== Short- and medium-chain fatty acids in the blood of untransplanted mice ==

Blood from healthy, untreated adult female mice served as the naive reference in a study of gut microbial fatty acids after bone marrow transplantation. Circulating free fatty acids from two to eighteen carbons were quantified by targeted GC-MS using stable isotope-labelled standards.

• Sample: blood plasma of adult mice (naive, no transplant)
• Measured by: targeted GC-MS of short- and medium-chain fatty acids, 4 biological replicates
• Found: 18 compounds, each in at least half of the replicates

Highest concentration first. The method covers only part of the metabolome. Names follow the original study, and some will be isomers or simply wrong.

• Acetic acid
• Palmitic acid
• Stearic acid
• Myristic acid
• Pentadecanoic acid
• Heptadecanoic acid
• Lauric acid
• FA 13:0
• Undecanoic acid
• FA 9:0
• Decanoic acid
• Octanoic acid
• Propionic acid
• Butyric acid
• Heptanoic acid
• Hexanoic acid
• Valeric acid
• Isovaleric acid

Acetic acid is by far the largest share, with palmitic, stearic and myristic acid next.